# Acetylagmatine

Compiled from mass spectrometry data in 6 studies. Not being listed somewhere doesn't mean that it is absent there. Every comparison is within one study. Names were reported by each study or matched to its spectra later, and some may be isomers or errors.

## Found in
  whole plant (Arabidopsis thaliana) — 1 study
  seedling (Arabidopsis thaliana) — 1 study
  whole animal (Caenorhabditis elegans) — 1 study
  plant tissue (Selaginella moellendorffii) — 1 study
  root (Solanum lycopersicum) — 1 study
  seedling (Solanum lycopersicum) — 1 study
  stem (Solanum lycopersicum) — 1 study

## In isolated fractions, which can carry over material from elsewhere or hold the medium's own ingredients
  cultured cells, culture medium (Nodularia sphaerocarpa) — 1 study

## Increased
  acc1-5 mutant vs wild type, in 12-day-old Arabidopsis thaliana Col-0 seedlings: 23-fold (n=7)